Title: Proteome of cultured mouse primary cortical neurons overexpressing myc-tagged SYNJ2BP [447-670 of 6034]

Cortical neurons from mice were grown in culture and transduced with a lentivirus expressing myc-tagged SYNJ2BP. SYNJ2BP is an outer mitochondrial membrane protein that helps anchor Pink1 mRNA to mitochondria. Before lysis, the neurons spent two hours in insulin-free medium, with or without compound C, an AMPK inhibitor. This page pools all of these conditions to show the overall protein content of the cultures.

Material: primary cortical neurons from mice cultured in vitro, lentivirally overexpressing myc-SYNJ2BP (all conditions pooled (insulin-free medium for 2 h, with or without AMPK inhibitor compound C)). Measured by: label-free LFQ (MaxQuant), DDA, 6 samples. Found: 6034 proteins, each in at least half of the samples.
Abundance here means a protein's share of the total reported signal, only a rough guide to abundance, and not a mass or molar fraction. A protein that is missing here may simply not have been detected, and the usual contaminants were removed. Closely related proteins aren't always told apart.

gene	protein name	abundance (ppm)
Epb41l1	Band 4.1-like protein 1	470
Idh2	Isocitrate dehydrogenase [NADP], mitochondrial	470
Acly	ATP-citrate synthase	470
Stx12	Syntaxin-12	460
Elob	Elongin-B	460
Rpl18a	Large ribosomal subunit protein eL20	460
Rpl5	Large ribosomal subunit protein uL18	460
Rpn1	Dolichyl-diphosphooligosaccharide--protein glycosyltransferase subunit 1	460
Septin7	Septin	460
Hdgfl3	Hepatoma-derived growth factor-related protein 3	460
Palm	Paralemmin-1	460
Kif5c	Kinesin heavy chain isoform 5C	460
Nipsnap3b	Protein NipSnap homolog 3B	460
Add2	Beta-adducin	460
Gm20431	Predicted gene 20431	460
Mocs3	Adenylyltransferase and sulfurtransferase MOCS3	460
Tmem245	Transmembrane protein 245	460
Nap1l1	Nucleosome assembly protein 1-like 1	450
Rpl17	Large ribosomal subunit protein uL22	450
Ndufb10	NADH dehydrogenase [ubiquinone] 1 beta subcomplex subunit 10	450
Celf2	CUGBP Elav-like family member 2	450
Atp2b2	Plasma membrane calcium-transporting ATPase 2	450
Psph	Phosphoserine phosphatase	450
Hyou1	Hypoxia up-regulated protein 1	450
Cirbp	Cold-inducible RNA-binding protein	450
Rpl26	Large ribosomal subunit protein uL24	450
Nipsnap1	Protein NipSnap homolog 1	450
Cntn1	Contactin-1	450
Ckap4	Cytoskeleton-associated protein 4	440
Snap25	Synaptosomal-associated protein 25	440
Rpl32	Large ribosomal subunit protein eL32	440
Vps52	Vacuolar protein sorting-associated protein 52 homolog	440
Capzb	F-actin-capping protein subunit beta	440
Afg2a	ATPase family gene 2 protein homolog A	440
Hras	GTPase HRas	440
Ptms	Parathymosin	440
Psap	Prosaposin	440
Dctn2	Dynactin subunit 2	430
Atp6v1e1	V-type proton ATPase subunit E 1	430
Ddost	Dolichyl-diphosphooligosaccharide--protein glycosyltransferase 48 kDa subunit	430
Syp	Synaptophysin	430
Myl12b/Myl9	Myosin regulatory light chain 12B	430
Mycbpap	MYCBP-associated protein	430
Afdn	Afadin	430
Slc25a11	Mitochondrial 2-oxoglutarate/malate carrier protein	430
Trim28	Transcription intermediary factor 1-beta	430
Rpn2	Dolichyl-diphosphooligosaccharide--protein glycosyltransferase subunit 2	430
Tmed10	Transmembrane emp24 domain-containing protein 10	430
Gars1	Glycine--tRNA ligase	430
Anp32a	Acidic leucine-rich nuclear phosphoprotein 32 family member A	430
Syt1	Synaptotagmin-1	430
Hsd17b12	Very-long-chain 3-oxoacyl-CoA reductase	430
Nme1	Nucleoside diphosphate kinase A	430
Snrpd2	Small nuclear ribonucleoprotein Sm D2	430
Etfa	Electron transfer flavoprotein subunit alpha, mitochondrial	420
Snca	Alpha-synuclein	420
Ptma	Prothymosin alpha	420
Lrpprc	Leucine-rich PPR motif-containing protein, mitochondrial	420
Mpc2	Mitochondrial pyruvate carrier 2	420
Fbll1	RNA 2'-O-methyltransferase FBLL1	420
Pdia4	Protein disulfide-isomerase A4	420
Ap2a1	AP-2 complex subunit alpha-1	420
Atp6v1g1	V-type proton ATPase subunit G 1	420
Echs1	Enoyl-CoA hydratase, mitochondrial	420
Vat1	Synaptic vesicle membrane protein VAT-1 homolog	420
Rhob	Rho-related GTP-binding protein RhoB	420
Npepps	Puromycin-sensitive aminopeptidase	410
Ndufb11	NADH dehydrogenase [ubiquinone] 1 beta subcomplex subunit 11, mitochondrial	410
Prkacb	cAMP-dependent protein kinase catalytic subunit beta	410
Wdr1	WD repeat-containing protein 1	410
Ldhb	L-lactate dehydrogenase B chain	410
Pafah1b2	Platelet-activating factor acetylhydrolase IB subunit alpha2	410
Rps21	Small ribosomal subunit protein eS21	410
Gdpd1	Lysophospholipase D GDPD1	410
Ap2a2	AP-2 complex subunit alpha-2	410
Set	Protein SET	410
Prkcsh	Glucosidase 2 subunit beta	410
Rttn	Rotatin	410
Eef1d	Elongation factor 1-delta	410
Atp1a1	Sodium/potassium-transporting ATPase subunit alpha-1	410
Rpl9	Large ribosomal subunit protein uL6	400
Hspa4	Heat shock 70 kDa protein 4	400
Safb	Scaffold attachment factor B1	400
Ctnnb1	Catenin beta-1	400
Rbbp7	Histone-binding protein RBBP7	400
Ppp3r1	Calcineurin subunit B type 1	400
Scamp1	Secretory carrier-associated membrane protein 1	400
Syngr3	Synaptogyrin-3	390
Clta	Clathrin light chain	390
Cox6b1	Cytochrome c oxidase subunit 6B1	390
Arpc3	Actin-related protein 2/3 complex subunit 3	390
Klc1	Kinesin light chain 1	390
Agk	Acylglycerol kinase, mitochondrial	390
Ogdh	2-oxoglutarate dehydrogenase complex component E1	390
Shmt1	Serine hydroxymethyltransferase, cytosolic	390
Suclg1	Succinate--CoA ligase [ADP/GDP-forming] subunit alpha, mitochondrial	390
Uqcrq	Cytochrome b-c1 complex subunit 8	390
Sfxn1	Sideroflexin-1	390
Msra	Mitochondrial peptide methionine sulfoxide reductase	390
Tmed2	Transmembrane emp24 domain-containing protein 2	390
Psma6	Proteasome subunit alpha type-6	390
Stx1a	Syntaxin-1A	390
Stoml2	Stomatin-like protein 2, mitochondrial	390
St13	Hsc70-interacting protein	390
Prpf19	Pre-mRNA-processing factor 19	380
Hao2	2-Hydroxyacid oxidase 2	380
Nsf	Vesicle-fusing ATPase	380
Rufy3	Protein RUFY3	380
Gnas	Guanine nucleotide-binding protein G(s) subunit alpha isoforms short	380
Coro1a	Coronin-1A	380
Rab35	Ras-related protein Rab-35	380
Naca	Nascent polypeptide-associated complex subunit alpha	380
Rpl35	Large ribosomal subunit protein uL29	380
Dynlrb1	Dynein light chain roadblock-type 1	380
Ctsd	Cathepsin D	380
Septin11	Septin-11	380
Ddah2	Putative hydrolase DDAH2	380
Ube2d3	Ubiquitin-conjugating enzyme E2 D3	380
Syne1	Nesprin-1	380
Hnrnph3	Heterogeneous nuclear ribonucleoprotein H3	380
Calu	Calumenin	380
Psma7	Proteasome subunit alpha type-7	380
Eif4a2	Eukaryotic initiation factor 4A-II	370
Atp2b1	Plasma membrane calcium-transporting ATPase 1	370
Dhcr7	7-dehydrocholesterol reductase	370
Ppa1	Inorganic pyrophosphatase	370
Cdh13	Cadherin-13	370
Alg2	Alpha-1,3/1,6-mannosyltransferase ALG2	370
Cltb	Clathrin light chain B	370
Nap1l4	Nucleosome assembly protein 1-like 4	370
Rps10		370
Plxnb2	Plexin-B2	370
Snrpe	Small nuclear ribonucleoprotein E	370
Ndufb3	NADH dehydrogenase [ubiquinone] 1 beta subcomplex subunit 3	370
Usp5	Ubiquitin carboxyl-terminal hydrolase 5	370
Ndufa8	NADH dehydrogenase [ubiquinone] 1 alpha subcomplex subunit 8	370
Dync1li1	Cytoplasmic dynein 1 light intermediate chain 1	370
Atp6v1h	V-type proton ATPase subunit H	370
Nptn	Neuroplastin	370
Tomm40	Mitochondrial import receptor subunit TOM40 homolog	370
Gsk3b	Glycogen synthase kinase-3 beta	370
Noc3l	Nucleolar complex protein 3 homolog	370
Stx7	Syntaxin-7	370
Csnk2a1	Casein kinase II subunit alpha	360
Vapb	Vesicle-associated membrane protein-associated protein B	360
Aldh2	Aldehyde dehydrogenase, mitochondrial	360
Ptrh2	Peptidyl-tRNA hydrolase 2, mitochondrial	360
Aldh5a1	Succinate-semialdehyde dehydrogenase, mitochondrial	360
Tfrc	Transferrin receptor protein 1	360
Tomm70	Mitochondrial import receptor subunit TOM70	360
Add1	Alpha-adducin	360
Ndufa10	NADH dehydrogenase [ubiquinone] 1 alpha subcomplex subunit 10, mitochondrial	360
Smim26	Gene model 561, (NCBI)	360
Psd3	PH and SEC7 domain-containing protein 3	360
Khdrbs3	KH domain-containing, RNA-binding, signal transduction-associated protein 3	360
Cyb5b	Cytochrome b5 type B	360
Ilf3	Interleukin enhancer-binding factor 3	360
Mybbp1a	Myb-binding protein 1A	360
Ndufs3	NADH dehydrogenase [ubiquinone] iron-sulfur protein 3, mitochondrial	360
Erp29	Endoplasmic reticulum resident protein 29	360
Pak2	Serine/threonine-protein kinase PAK 2	360
Scamp5	Secretory carrier-associated membrane protein 5	350
Psma1	Proteasome subunit alpha type-1	350
Top1	DNA topoisomerase 1	350
Cand1	Cullin-associated NEDD8-dissociated protein 1	350
Sec22b	Vesicle-trafficking protein SEC22b	350
Rps15	Small ribosomal subunit protein uS19	350
Psmb7	Proteasome subunit beta type-7	350
Nova2	RNA-binding protein Nova-2	350
Pspc1	Paraspeckle component 1	350
Ndufa5	NADH dehydrogenase [ubiquinone] 1 alpha subcomplex subunit 5	350
Arpc5	Actin-related protein 2/3 complex subunit 5	350
Praf2	PRA1 family protein 2	350
Rps17	Small ribosomal subunit protein eS17	350
Tsn	Translin	350
Ergic1	Endoplasmic reticulum-Golgi intermediate compartment protein 1	350
Pa2g4	Proliferation-associated protein 2G4	350
Ep400	E1A-binding protein p400	340
Ddah1	N(G),N(G)-dimethylarginine dimethylaminohydrolase 1	340
Psma3	Proteasome subunit alpha type-3	340
Srsf10	Serine/arginine-rich splicing factor 10	340
Gnai1	Guanine nucleotide-binding protein G(i) subunit alpha-1	340
Slc1a3	Excitatory amino acid transporter 1	340
Rab8a	Ras-related protein Rab-8A	340
Rbm14	RNA-binding protein 14	340
Hsdl1	Inactive hydroxysteroid dehydrogenase-like protein 1	340
Psmc2	26S proteasome regulatory subunit 7	340
Dnajc11	DnaJ homolog subfamily C member 11	340
Serbp1	SERPINE1 mRNA-binding protein 1	340
Prdx4	Peroxiredoxin-4	340
Hnrnph2	Heterogeneous nuclear ribonucleoprotein H2	340
Mrpl12	Large ribosomal subunit protein bL12m	330
Ndufa13	NADH dehydrogenase [ubiquinone] 1 alpha subcomplex subunit 13	330
Fkbp4	Peptidyl-prolyl cis-trans isomerase FKBP4	330
Psmb6	Proteasome subunit beta type-6	330
Tmem256	Transmembrane protein 256	330
Lamp1	Lysosome-associated membrane glycoprotein 1	330
Opcml	Opioid binding protein/cell adhesion molecule-like	330
Fbl	rRNA 2'-O-methyltransferase fibrillarin	330
Scarb2	Lysosome membrane protein 2	330
Psmb1	Proteasome subunit beta type-1	330
Psmd2	26S proteasome non-ATPase regulatory subunit 2	330
Aars1	Alanine--tRNA ligase, cytoplasmic	330
Tmem35a	Novel acetylcholine receptor chaperone	330
Dclk2	Serine/threonine-protein kinase DCLK2	330
Dctn1	Dynactin subunit 1	330
Snrpa	U1 small nuclear ribonucleoprotein A	330
Smg1	Serine/threonine-protein kinase SMG1	330
Por	NADPH--cytochrome P450 reductase	330
Rab18	Ras-related protein Rab-18	330
Vps35	Vacuolar protein sorting-associated protein 35	330
Mtpn	Myotrophin	330
Prdx3	Thioredoxin-dependent peroxide reductase, mitochondrial	320
Srcap	Snf2-related CREBBP activator protein	320
Hnrnpf	Heterogeneous nuclear ribonucleoprotein F	320
Rnps1	RNA-binding protein with serine-rich domain 1	320
Dynlt1	Dynein light chain Tctex-type 1	320
Plxna4	Plexin-A4	320
Idh3g	Isocitrate dehydrogenase [NAD] subunit gamma 1, mitochondrial	320
Rps24	Small ribosomal subunit protein eS24	320
Mtch1	Mitochondrial carrier homolog 1	320
Gprin1	G protein-regulated inducer of neurite outgrowth 1	320
Rdh11	Retinol dehydrogenase 11	320
Lasp1	LIM and SH3 domain protein 1	320